Homo sapiens ZC3H15, Zinc finger CCCH domain-containing protein 15 (entries 1 to 279 of 837)

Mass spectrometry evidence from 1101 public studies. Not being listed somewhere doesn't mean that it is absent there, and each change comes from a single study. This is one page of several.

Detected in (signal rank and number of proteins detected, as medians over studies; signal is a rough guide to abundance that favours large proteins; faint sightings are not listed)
- LS180 cells  no. 320 of 11000 (1 study)
- 1321N1 cells  no. 360 of 11000 (1 study)
- KM12L4a cells  no. 280 of 5600 (1 study)
- MCF7 and T47D cells  no. 430 of 7400 (1 study)
- embryoid bodies  no. 430 of 7200 (1 study)
- RD cells (Homo sapiens with Enterovirus A71)  no. 320 of 2600 (1 study)
- GSC456 glioblastoma stem cells  no. 540 of 7000 (1 study)
- U1 cells (Homo sapiens with Human immunodeficiency virus 1)  no. 550 of 6400 (1 study)
- A549 cells (Homo sapiens with Simian adenovirus Y25 with Severe acute respiratory syndrome coronavirus 2)  no. 560 of 6400 (1 study)
- stem cell-derived cerebral organoids  no. 530 of 5600 (1 study)
- 293T cells (Homo sapiens with Severe acute respiratory syndrome coronavirus 2)  no. 620 of 7600 (1 study)
- SK-MEL-28 cells  no. 620 of 7000 (2 studies, 250 to 1000)
- SNU-423 cells  no. 610 of 6600 (1 study)
- SNU-C5 cells  no. 680 of 8000 (1 study)
- SNU-C5 cells (Homo sapiens with Escherichia coli)  no. 720 of 9100 (1 study)
- TIG-3 cells  no. 650 of 6700 (1 study)
- Flp-In T-REx 293 cells  no. 740 of 8300 (1 study)
- RC-K8 cells  no. 730 of 7800 (1 study)
- KM12 cells  no. 620 of 5500 (2 studies, 230 to 1000)
- fibroblasts (Homo sapiens with Human betaherpesvirus 5)  no. 710 of 6900 (1 study)
- osteosarcoma cells  no. 730 of 7100 (1 study)
- NALM-6 cells  no. 800 of 8100 (1 study)
- HMy2.C1R cells  no. 780 of 7700 (1 study)
- HLE-B3 cells  no. 610 of 4600 (1 study)
- LNCaP AI cells  no. 740 of 6700 (1 study)
- luminal progenitor cells  no. 690 of 5800 (1 study)
- Hep3B2.1-7 cells  no. 740 of 6600 (1 study)
- lymphoma cell lines  no. 880 of 9100 (1 study)
- NCI-H1568 cells  no. 790 of 7200 (1 study)
- MDA-MB-231-LM2 cells  no. 700 of 5600 (1 study)
- SEM cells  no. 860 of 8100 (1 study)
- HEL92.1.7 cells  no. 730 of 5800 (1 study)
- ovarian clear cell carcinoma cells  no. 750 of 6100 (1 study)
- BeWo b30 cells  no. 610 of 4000 (1 study)
- 1BR3-hTERT cells  no. 830 of 7400 (1 study)
- embryonic stem cells  no. 830 of 7200 (5 studies, 380 to 1900)
- iPSC-derived cardiomyocyte differentiation culture  no. 640 of 4400 (1 study)
- KMS-34 cells  no. 670 of 4700 (1 study)
- OVCAR-8 cells  no. 790 of 6300 (2 studies, 600 to 980)
- U937 cells  no. 730 of 5400 (6 studies, 560 to 1400)
- KCNR cells  no. 930 of 8700 (1 study)
- UT-7 cells  no. 790 of 5900 (1 study)
- Caco-2 cells (Homo sapiens with Severe acute respiratory syndrome coronavirus 2)  no. 740 of 5100 (4 studies, 600 to 920)
- mammary epithelial and breast cancer cell lines  no. 680 of 4300 (1 study)
- QBI-293 cells  no. 870 of 7000 (1 study)
- Kasumi-1 cells  no. 710 of 4500 (3 studies, 670 to 1100)
- RPMI-8226 cells  no. 830 of 6200 (2 studies, 680 to 980)
- RS4;11 cells  no. 810 of 5800 (1 study)
- T-ALL cells  no. 920 of 7500 (1 study)
- metastatic pancreatic ductal adenocarcinoma tumor  no. 890 of 7000 (1 study)
- SW480 and SW620 cells  no. 650 of 3700 (1 study)
- SD-1 cells  no. 810 of 5700 (1 study)
- MDA-MB-468 cells  no. 810 of 5600 (5 studies, 180 to 2100)
- WM239A cells  no. 910 of 7200 (1 study)
- KBM-7 cells  no. 940 of 7500 (1 study)
- THP-1 macrophages (Homo sapiens with Vaccinia virus)  no. 930 of 7200 (1 study)
- A549-hACE2 cells (Homo sapiens with Severe acute respiratory syndrome coronavirus 2)  no. 900 of 6700 (1 study)
- iPSC-derived neuronal cells  no. 960 of 7600 (1 study)
- AMO-1 cells  no. 700 of 3900 (2 studies, 540 to 860)
- giant cell tumor of bone cells  no. 950 of 7000 (1 study)
- urothelial cells  no. 980 of 7500 (1 study)
- urothelial cells (Homo sapiens with BK polyomavirus)  no. 1000 of 7500 (1 study)
- MAST109 cells  no. 1100 of 8700 (1 study)
- myotubes  no. 680 of 3500 (2 studies, 120 to 1200)
- KG-1 cells  no. 910 of 6000 (1 study)
- Mast97 cells  no. 1100 of 8700 (1 study)
- DKFZ-BT66 cells  no. 900 of 5700 (1 study)
- SUM159PT cells  no. 880 of 5500 (5 studies, 580 to 1700)
- SET-2 cells  no. 920 of 5900 (1 study)
- SIG-M5 cells  no. 910 of 5800 (1 study)
- kidney tubular epithelial cells  no. 1100 of 9200 (1 study)
- A549-hACE2 cells  no. 990 of 6700 (1 study)
- PLB-985 cells  no. 930 of 5900 (1 study)
- EOL-1 cells  no. 940 of 5900 (1 study)
- cultured breast cell line  no. 1000 of 6900 (1 study)
- SK-BR-3 cells  no. 920 of 5600 (3 studies, 860 to 1800)
- pericytes (Homo sapiens with Human immunodeficiency virus 1 with Severe acute respiratory syndrome coronavirus 2)  no. 1000 of 6500 (1 study)
- HFFF-TERT fibroblasts  no. 1000 of 6900 (2 studies, 1000 to 1100)
- pericytes (Homo sapiens with Severe acute respiratory syndrome coronavirus 2)  no. 1000 of 6500 (1 study)
- TEX cells  no. 1000 of 6800 (1 study)
- AC16 cells (Homo sapiens with Severe acute respiratory syndrome coronavirus 2)  no. 840 of 4400 (1 study)
- HFFF-TERT fibroblasts (Homo sapiens with Vaccinia virus)  no. 1100 of 6900 (2 studies, 980 to 1200)
- Huh7 cells (Homo sapiens with SARS coronavirus)  no. 1000 of 6500 (1 study)
- OKF6/TERT1 cells  no. 840 of 4100 (1 study)
- gastric cancer cell lines  no. 1100 of 7500 (1 study)
- K562 cells  no. 1000 of 6000 (22 studies, middle half 810 to 1200)
- Caco-2 cells  no. 920 of 4900 (6 studies, 660 to 1700)
- 451Lu cells  no. 830 of 4000 (1 study)
- HAP1 cells  no. 1100 of 7000 (12 studies, middle half 870 to 1300)
- Huh7 cells (Homo sapiens with Severe acute respiratory syndrome coronavirus 2)  no. 1000 of 5900 (2 studies, 850 to 1200)
- OCI-Ly1 cells  no. 1200 of 7900 (1 study)
- tumor  no. 1100 of 6200 (1 study)
- MOLT-4 cells  no. 1000 of 5600 (2 studies, 930 to 1100)
- SQ20B cells  no. 780 of 3200 (1 study)
- low-grade serous ovarian carcinoma cell lines  no. 1000 of 5500 (1 study)
- NCI-H23 cells  no. 1000 of 5400 (2 studies, 830 to 1200)
- BLM cells  no. 1200 of 7700 (1 study)
- OCI-AML2 cells  no. 1000 of 5200 (2 studies, 770 to 1200)
- neural stem cells  no. 1300 of 8400 (2 studies, 1100 to 1400)
- KM12C cells  no. 1100 of 6800 (1 study)
- cancer cell lines  no. 1200 of 6900 (2 studies, 1100 to 1200)
- Calu-3 cells (Homo sapiens with Severe acute respiratory syndrome coronavirus 2)  no. 1200 of 7400 (4 studies, 740 to 1400)
- HEL cells  no. 1100 of 5500 (1 study)
- SW1463 cells  no. 1300 of 8600 (1 study)
- OCI cells  no. 770 of 2900 (1 study)
- MIA PaCa-2 cells  no. 1000 of 5200 (11 studies, middle half 910 to 1400)
- neuroblastoma cells  no. 750 of 2700 (2 studies, 370 to 1100)
- tumor pericytes  no. 1100 of 5600 (1 study)
- GP2d cells  no. 1200 of 6200 (1 study)
- NT2-D1 cells  no. 1000 of 4800 (1 study)
- H1792 cells  no. 790 of 2900 (1 study)
- MDA-MB-436 cells  no. 600 of 1600 (1 study)
- SCC61 cells  no. 860 of 3300 (1 study)
- KG-1a cells  no. 1200 of 6000 (1 study)
- Ewing sarcoma xenograft tumors (Homo sapiens with Mus musculus)  no. 1100 of 5600 (1 study)
- K029A cells  no. 1200 of 6600 (1 study)
- A549-ACE2 cells (Homo sapiens with Severe acute respiratory syndrome coronavirus 2)  no. 1100 of 5700 (3 studies, 850 to 1900)
- hTERT RPE-1 cells  no. 1300 of 7100 (3 studies, 1100 to 1900)
- SK-MEL-147 cells  no. 1300 of 8000 (1 study)
- VL-17A cells  no. 1200 of 6100 (1 study)
- A431 cells  no. 1400 of 7900 (3 studies, 1300 to 3000)
- OCI-AML5 cells  no. 1200 of 5900 (1 study)
- stem cell-derived islets  no. 1000 of 4700 (1 study)
- MRC-5 cells (Homo sapiens with Simian adenovirus Y25 with Severe acute respiratory syndrome coronavirus 2)  no. 1200 of 5900 (1 study)
- C1R cells  no. 720 of 2200 (1 study)
- SW480 cells  no. 1300 of 6700 (8 studies, middle half 950 to 1500)
- MM6 cells  no. 1200 of 5900 (1 study)
- trophectoderm-like cells  no. 1400 of 8600 (1 study)
- MV4-11 cells  no. 1200 of 6300 (6 studies, 720 to 2300)
- A2780 cells  no. 1200 of 6100 (4 studies, 610 to 2100)
- cultured cancer cells  no. 1400 of 8300 (1 study)
- HEK293T cells (Homo sapiens with Severe acute respiratory syndrome coronavirus 2)  no. 1100 of 5200 (1 study)
- MEL202 R625G-DEG cells  no. 1400 of 7900 (1 study)
- tumor interstitial fluid  no. 740 of 2200 (1 study)
- OECM-1 cells  no. 1300 of 6700 (1 study)
- KM12SM cells  no. 1300 of 6700 (1 study)
- A549 cells (Homo sapiens with Human adenovirus C serotype 5)  no. 1200 of 5600 (1 study)
- HEK293T cells  no. 1100 of 4900 (49 studies, middle half 740 to 1400)
- Panc-1 cells  no. 1200 of 5900 (7 studies, 600 to 2000)
- Ramos cells  no. 1100 of 4500 (5 studies, 960 to 1500)
- colon cancer cells  no. 1200 of 6100 (1 study)
- MD55A3 cells  no. 1400 of 7700 (1 study)
- pluripotent stem cells  no. 1200 of 5600 (1 study)
- dermal lymphatic endothelial cells  no. 1100 of 4600 (1 study)
- A549-ACE2 cells  no. 1200 of 5700 (3 studies, 800 to 2000)
- SKM-1 cells  no. 1200 of 6000 (1 study)
- LS174T cells  no. 1100 of 4700 (2 studies, 1000 to 1200)
- JSQ-3 cells  no. 920 of 3300 (1 study)
- SCC13 cells  no. 1100 of 4400 (1 study)
- HEK293 cells  no. 1200 of 5700 (50 studies, middle half 980 to 1500)
- Calu-3 cells  no. 1400 of 7400 (2 studies)
- choroid plexus organoids  no. 1300 of 6300 (1 study)
- Mono-Mac-6 cells  no. 1300 of 6000 (1 study)
- HT-1080 cells  no. 1200 of 5000 (5 studies, 940 to 2000)
- MRC-5 cells  no. 1100 of 4700 (2 studies, 930 to 1300)
- T-REx-293 cells  no. 1400 of 7100 (2 studies, 1300 to 1500)
- induced pluripotent stem cells  no. 1400 of 7200 (19 studies, middle half 1200 to 1600)
- NCI-H929 cells  no. 1500 of 8500 (1 study)
- hESC-derived organoids  no. 1400 of 7200 (1 study)
- HCT116 cells  no. 1200 of 5300 (33 studies, middle half 930 to 1500)
- OV81.2 cells  no. 1400 of 7200 (1 study)
- MNT-1 cells  no. 1300 of 5800 (2 studies, 700 to 1800)
- neural progenitor cells  no. 1400 of 7300 (3 studies, 1300 to 1500)
- EA.hy926 cells  no. 1500 of 7900 (2 studies, 1000 to 1900)
- renal proximal tubular epithelial cells (Homo sapiens with BK polyomavirus)  no. 1400 of 7500 (1 study)
- renal proximal tubular epithelial cells  no. 1400 of 7500 (1 study)
- valve interstitial cells  no. 1400 of 7600 (1 study)
- Huh7 cells  no. 1400 of 6900 (13 studies, middle half 1200 to 1800)
- 293T cells  no. 1200 of 5400 (2 studies, 650 to 1800)
- mesenchymal stem cells  no. 1400 of 6900 (2 studies, 1300 to 1500)
- T2 cells  no. 1100 of 4700 (1 study)
- DKFZ-BT40 cells  no. 1300 of 5600 (1 study)
- AC16 cells  no. 1300 of 6500 (2 studies, 1100 to 1500)
- NCI-H2030 cells  no. 1300 of 5600 (2 studies, 930 to 1600)
- RKO cells  no. 1200 of 5200 (9 studies, middle half 930 to 1400)
- esophageal epithelium  no. 850 of 2500 (1 study)
- Jurkat cells  no. 1300 of 5900 (18 studies, middle half 1100 to 1600)
- dermal microvascular endothelial cells  no. 1400 of 6700 (2 studies, 1200 to 1600)
- CD4+CCR6+ T cells  no. 1200 of 5000 (1 study)
- hematopoietic stem cells  no. 1000 of 3500 (1 study)
- telencephalic organoids  no. 1300 of 5900 (1 study)
- BT-20 cells  no. 1300 of 6000 (2 studies, 790 to 1900)
- HUVEC-CS cells  no. 1300 of 5900 (1 study)
- lentoid bodies  no. 1600 of 8700 (1 study)
- Panc 10.05 cells  no. 1300 of 5500 (1 study)
- Huh1 cells  no. 1300 of 5900 (2 studies, 1200 to 1400)
- HFFF-TERT fibroblasts (Homo sapiens with Human betaherpesvirus 5)  no. 1500 of 7000 (2 studies, 1400 to 1600)
- MOLM-13 cells  no. 1200 of 4800 (4 studies, 840 to 1900)
- pancreatic tumor  no. 1500 of 7600 (1 study)
- NCI-H1975 cells  no. 1300 of 5500 (2 studies)
- chorionic villus  no. 460 of 680 (1 study)
- OPM-2 cells  no. 1600 of 8100 (1 study)
- H460 cells  no. 1200 of 4800 (2 studies, 630 to 1800)
- Flp-In 293 cells  no. 1500 of 7700 (1 study)
- triple-negative breast cancer cells  no. 840 of 2300 (1 study)
- PL-21 cells  no. 1300 of 5700 (1 study)
- intestine  no. 900 of 2600 (1 study)
- U-87 MG cells  no. 1600 of 7900 (2 studies, 1500 to 1700)
- PSN1 cells  no. 1700 of 8900 (1 study)
- midbrain organoids  no. 1400 of 6300 (1 study)
- SW620 cells  no. 1500 of 6700 (4 studies, 960 to 1600)
- Ishikawa cells  no. 1300 of 5400 (2 studies, 1000 to 1600)
- MEG-01 cells  no. 1500 of 7300 (2 studies, 1300 to 1800)
- HCT-15 cells  no. 1400 of 5900 (2 studies, 1100 to 1700)
- LUHMES cells  no. 1200 of 4700 (2 studies, 1100 to 1400)
- HepAD38 cells  no. 1200 of 4400 (1 study)
- SK-MEL-2 cells  no. 1500 of 6600 (1 study)
- SW1990 cells  no. 1500 of 7000 (1 study)
- leukemic stem/progenitor cells  no. 1600 of 7800 (1 study)
- SKOV3-IP1 cells  no. 1400 of 6300 (1 study)
- cervical squamous cell carcinoma cells  no. 1400 of 6300 (1 study)
- NCI-H838 cells  no. 1000 of 3100 (1 study)
- bone marrow plasma cells  no. 1300 of 4900 (2 studies, 1100 to 1400)
- cholangiocytes  no. 1600 of 7500 (1 study)
- A549 cells  no. 1400 of 6200 (30 studies, middle half 1000 to 1700)
- colorectal cancer organoids  no. 1400 of 6200 (3 studies, 900 to 1600)
- CD4+ T cells  no. 1600 of 7700 (3 studies, 1600 to 2600)
- HT-29 cells  no. 1500 of 7100 (6 studies, 540 to 2300)
- HL-60 cells  no. 1200 of 4600 (6 studies, 990 to 1500)
- foreskin fibroblasts  no. 1300 of 4900 (2 studies, 1100 to 1500)
- JJN-3 cells  no. 1700 of 8400 (1 study)
- SiHa cells (Homo sapiens with Human papillomavirus type 16)  no. 1200 of 3900 (1 study)
- MM.1S cells  no. 1400 of 5600 (8 studies, middle half 1200 to 1500)
- OCI-AML3 cells  no. 1200 of 4300 (3 studies, 730 to 1300)
- iPS cells  no. 1100 of 3400 (5 studies, 910 to 1800)
- T47D cells  no. 1300 of 4800 (7 studies, 1100 to 2500)
- mobilized peripheral blood CD34+ cells  no. 1700 of 8300 (1 study)
- fibroblasts (Homo sapiens with human cytomegalovirus)  no. 1500 of 6600 (1 study)
- imBMEP-A cells  no. 1100 of 3500 (1 study)
- skeletal muscle myotubes  no. 1100 of 3600 (1 study)
- colon organoids  no. 1300 of 4800 (2 studies, 1200 to 1400)
- A549 cells (Homo sapiens with Influenza A virus)  no. 1600 of 7100 (4 studies, 910 to 2400)
- ML-2 cells  no. 1500 of 5800 (1 study)
- A673 cells  no. 1500 of 5900 (2 studies, 570 to 2400)
- bone marrow reticulocytes  no. 800 of 1700 (1 study)
- PNT1A cells  no. 1400 of 5300 (1 study)
- NB4 cells  no. 1400 of 4900 (2 studies, 930 to 1800)
- NBL-S cells  no. 1200 of 3900 (1 study)
- pericytes  no. 1600 of 6500 (1 study)
- iPSC-derived retinal pigment epithelium  no. 1700 of 7600 (1 study)
- A375R cells  no. 1500 of 5600 (1 study)
- osteoblasts  no. 1700 of 7100 (1 study)
- HK-2 cells (Homo sapiens with Severe acute respiratory syndrome coronavirus 2)  no. 1300 of 4300 (1 study)
- iPSC-derived neural cells  no. 1800 of 8300 (1 study)
- LP-1 cells  no. 1800 of 8100 (1 study)
- HFFF-TERT fibroblasts (Homo sapiens with human cytomegalovirus)  no. 1500 of 5800 (1 study)
- ACH-3P cells  no. 1000 of 2600 (1 study)
- coronary artery endothelial cells  no. 1400 of 4700 (3 studies, 1100 to 1800)
- RD cells  no. 1800 of 7700 (2 studies, 1500 to 2000)
- glioma stem cells  no. 1700 of 7000 (3 studies, 1600 to 1800)
- EGI-1 cells  no. 1500 of 5800 (1 study)
- double-positive cells  no. 1500 of 5800 (1 study)
- Expi293F cells  no. 1200 of 3400 (1 study)
- BxPC-3 cells  no. 1200 of 3300 (3 studies, 1200 to 1400)
- HBEC3-KT cells  no. 1400 of 4600 (1 study)
- SU.86.86 cells  no. 1800 of 7900 (1 study)
- MDA-MB-231 cells  no. 1400 of 4700 (34 studies, middle half 950 to 2000)
- H1299 cells  no. 1700 of 7300 (3 studies, 1500 to 2700)
- BT-549 cells  no. 1600 of 5900 (4 studies, 1300 to 1800)
- DLD-1 cells  no. 1300 of 3800 (9 studies, middle half 1000 to 1500)
- RPTEC/TERT1 cells  no. 1300 of 4000 (1 study)
- bone marrow mesenchymal stem cells  no. 1500 of 5500 (2 studies, 1100 to 1900)
- ME-1 cells  no. 1500 of 5800 (1 study)
- SK-N-BE(2) cells (Homo sapiens with Human alphaherpesvirus 3)  no. 1500 of 5600 (1 study)
- NT2 cells  no. 1600 of 6100 (2 studies, 1100 to 2100)
- DAOY cells  no. 1600 of 5900 (2 studies, 1300 to 1900)
- kidney tubulointerstitium  no. 1700 of 6800 (1 study)
- microglia  no. 1800 of 7200 (1 study)
- lymphoblastoid cells  no. 1200 of 3600 (2 studies, 1000 to 1500)
- mesangial cells  no. 1700 of 6800 (1 study)
- H9 embryonic stem cells  no. 1400 of 4600 (1 study)
- bone marrow stromal stem cells  no. 1300 of 3700 (1 study)
- NLF cells  no. 1200 of 3600 (1 study)
- testis  no. 1600 of 5700 (1 study)
- iPSC-derived neurons  no. 1700 of 6900 (5 studies, 1200 to 3700)
- IMR-90 cells  no. 1800 of 7500 (1 study)
- ECRF24 cells  no. 1200 of 3300 (1 study)
- U2OS cells  no. 1500 of 5000 (19 studies, middle half 1300 to 1800)
- BJ-5ta cells  no. 1700 of 6400 (1 study)